**Macaca fascicularis CLTC Clathrin heavy chain**

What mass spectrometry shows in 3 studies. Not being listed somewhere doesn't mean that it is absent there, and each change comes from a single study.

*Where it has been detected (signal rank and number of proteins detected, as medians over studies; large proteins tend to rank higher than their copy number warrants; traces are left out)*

• liver [rank 270 of 4300 (1 study)]
• sperm [rank 260 of 1500 (1 study)]

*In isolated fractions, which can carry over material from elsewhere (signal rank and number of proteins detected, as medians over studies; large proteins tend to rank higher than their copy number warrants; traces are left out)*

• cerebral cortex, synaptosomes [rank 140 of 7900 (1 study)]